## TG 16:1_18:2_20:4

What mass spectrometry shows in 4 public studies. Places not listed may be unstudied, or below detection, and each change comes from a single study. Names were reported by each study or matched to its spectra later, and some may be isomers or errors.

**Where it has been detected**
- U2OS cells (Homo sapiens) — 1 study
- ear skin (Mus musculus) — 1 study
- liver (Mus musculus) — 1 study

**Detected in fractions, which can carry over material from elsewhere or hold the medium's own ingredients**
- skeletal muscle, mitochondria (Mus musculus) — 1 study
- blood plasma, lipoprotein fractions (Mus musculus) — 1 study

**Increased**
- dimerizer (8 h) vs untreated — human U2OS osteosarcoma cells expressing Dmr-PERK — 1.8x (n=3)
- dimerizer (24 h) vs untreated — human U2OS osteosarcoma cells expressing Dmr-PERK — 2.7x (n=3)